Title: Fam91a1 Fam91a1 protein, Rattus norvegicus [B2RYP3]

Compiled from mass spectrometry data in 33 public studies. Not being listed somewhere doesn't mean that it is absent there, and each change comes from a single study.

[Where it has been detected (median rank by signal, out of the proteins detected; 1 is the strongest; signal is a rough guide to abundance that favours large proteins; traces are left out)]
- spermatocytes — rank 520 of 4300 (1 study)
- spermatids — rank 600 of 4200 (1 study)
- RCS cells — rank 950 of 3400 (1 study)
- spinal cord — rank 1900 of 6900 (2 studies, 790 to 3000)
- INS-1E cells — rank 2500 of 10000 (1 study)
- frontal cortex — rank 2100 of 5800 (2 studies, 2000 to 2200)
- prostate — rank 1800 of 3900 (1 study)
- kidney — rank 2800 of 7300 (3 studies, 2000 to 2900)
- heart primordium — rank 2900 of 7200 (1 study)
- neurointermediate lobe of pituitary — rank 3000 of 7400 (2 studies, 2600 to 3400)
- cerebellar white matter — rank 2500 of 4900 (1 study)
- Sertoli cells — rank 2400 of 4400 (1 study)
- hippocampus — rank 3000 of 6800 (4 studies, 2400 to 4900)
- cerebellum molecular layer — rank 2600 of 5100 (1 study)
- cultured neuronal cells — rank 3000 of 6300 (1 study)
- oligodendrocyte precursor cells — rank 2200 of 3400 (1 study)
- bone marrow mesenchymal stromal cells — rank 3300 of 7300 (1 study)
- submandibular gland — rank 2700 of 4700 (1 study)
- PC12 cells — rank 2400 of 3700 (2 studies, 2400 to 2500)
- lung — rank 3500 of 7600 (2 studies, 3300 to 3800)
- primitive heart tube — rank 3500 of 7100 (1 study)
- INS-1 cells — rank 3100 of 5000 (1 study)
- testis — rank 3400 of 5600 (1 study)
- medial prefrontal cortex — rank 3100 of 4500 (1 study)
- NR8383 cells — rank 3600 of 6000 (1 study)
- medial amygdala — rank 3100 of 4500 (1 study)
- trigeminal ganglion — rank 3200 of 4800 (1 study)
- cortical neurons — rank 3200 of 4700 (1 study)
- glomerulus — rank 3900 of 6200 (1 study)
- kidney tubules — rank 4100 of 5900 (1 study)

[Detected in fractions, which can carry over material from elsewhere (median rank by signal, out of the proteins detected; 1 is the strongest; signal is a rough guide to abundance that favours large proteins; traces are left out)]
- INS-1E cells, membranes — rank 1300 of 9300 (1 study)

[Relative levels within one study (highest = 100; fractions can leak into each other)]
- fractions of INS-1E cells: membranes 100, whole 45, cytoplasm 35, nucleus 21

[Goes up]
- Tbx18 transduction vs GFP transduction, in neonatal rat ventricular myocytes in culture: 1.5× (n=5)

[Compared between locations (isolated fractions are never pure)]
- cytoplasm vs total lysate, in Rattus norvegicus INS-1E cells: 1.7× lower (n=3)
- membrane fraction vs total lysate, in Rattus norvegicus INS-1E cells: 1.9× higher (n=3)
- nucleus vs total lysate, in Rattus norvegicus INS-1E cells: 2.2× lower (n=3)